Vitamin levels in human OVCAR8 ovarian cancer cells after 8 h with ALDH inhibitor compound 773 versus untreated cells

Aldehyde dehydrogenases (ALDHs) oxidise reactive aldehydes to carboxylic acids and are often highly active in drug-resistant cancer cells. OVCAR8 ovarian cancer cells were moved into medium containing 13C-labelled glucose in place of unlabelled glucose. They were then exposed for 8 hours to a newly developed ALDH inhibitor, compound 773, or left untreated. A targeted vitamin panel was measured in the cells.

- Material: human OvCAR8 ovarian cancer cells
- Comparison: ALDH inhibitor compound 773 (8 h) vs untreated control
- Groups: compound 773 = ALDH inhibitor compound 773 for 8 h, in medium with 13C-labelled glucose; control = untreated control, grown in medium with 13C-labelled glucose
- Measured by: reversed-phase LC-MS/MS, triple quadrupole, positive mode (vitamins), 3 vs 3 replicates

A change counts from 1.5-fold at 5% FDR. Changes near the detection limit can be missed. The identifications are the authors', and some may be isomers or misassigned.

Of 6 compounds tested, 1 was higher and none lower in “compound 773” than in “control”.

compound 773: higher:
- Pantothenic acid | 2.7×, 3/3 agree, q=0.03

Pantothenic acid (vitamin B5), the precursor of coenzyme A, is the vitamin that rises, by about 2.7-fold. The untreated controls have no stated time point, so they may not be exactly time-matched to the 8-hour treatment.